== sub1 (Activated RNA polymerase II transcriptional coactivator p15), Xenopus tropicalis [Q6DJR3] ==

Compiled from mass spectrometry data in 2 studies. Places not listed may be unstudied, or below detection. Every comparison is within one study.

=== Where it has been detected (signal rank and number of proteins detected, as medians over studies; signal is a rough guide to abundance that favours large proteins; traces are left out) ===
• toe tip with claw — rank 440 of 2100 (1 study)
• embryo — rank 540 of 1900 (1 study)
• toe tip — rank 620 of 2300 (1 study)
• back skin — rank 680 of 2100 (1 study)

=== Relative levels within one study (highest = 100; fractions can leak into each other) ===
• toe tip with claw 100, back skin 46, toe tip 46

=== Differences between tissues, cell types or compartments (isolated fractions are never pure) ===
• clawed inner toe tips vs back skin [Xenopus tropicalis]: 2.1x higher (n=3)